== NUDT16 Nudix hydrolase 16, mitochondrial in Arabidopsis thaliana ==

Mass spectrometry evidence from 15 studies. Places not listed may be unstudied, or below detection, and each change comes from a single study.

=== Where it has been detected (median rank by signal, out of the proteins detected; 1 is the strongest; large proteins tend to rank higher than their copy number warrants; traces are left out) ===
root — rank 1600 of 7600 (3 studies, 1500 to 4300)
seedling — rank 2700 of 5400 (8 studies, middle half 2300 to 3600)
shoot — rank 2900 of 6100 (2 studies, 1700 to 4100)
whole plant — rank 3900 of 7700 (2 studies, 2300 to 5500)
cell suspension culture — rank 3200 of 4800 (1 study)
seed — rank 5300 of 7800 (1 study)

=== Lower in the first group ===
whole seedlings of Arabidopsis thaliana Col-0 grown 3 days in the dark | 48 h white light vs 0 h (etiolated) | 2.2-fold (n=3)
whole seedlings of Arabidopsis thaliana Col-0 grown 3 days in the dark | 96 h white light vs 0 h (etiolated) | 1.7-fold (n=3)